Title: PC O-39:9

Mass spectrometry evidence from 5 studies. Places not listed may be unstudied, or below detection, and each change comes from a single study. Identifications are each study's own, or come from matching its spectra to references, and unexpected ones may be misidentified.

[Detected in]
- HCT116 spheroids (Homo sapiens) [1 study]
- HT-29 spheroids (Homo sapiens) [1 study]
- blood plasma (Homo sapiens) [1 study]
- lung (Mus musculus) [1 study]
- mPDAC1 cells (Mus musculus) [1 study]
- pancreatic cancer cells (Mus musculus) [1 study]
- liver (Mus musculus) [1 study]
- brain (Mus musculus) [1 study]

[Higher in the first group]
- KrasG12D; Trp53-null mouse pancreatic ductal adenocarcinoma cells (mPDAC1) cultured in TIFM supplemented with 1.149 mM arginine vs KrasG12D; Trp53-null mouse pancreatic ductal adenocarcinoma cells (mPDAC1) cultured in TIFM | arginine supplementation (1.149 mM) vs none, in TIFM with lipid-replete serum | 2.1x (n=3)

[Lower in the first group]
- serum of adult mice | whole-body Gclc knockout vs wild type, both tamoxifen-treated | 2x (n=4)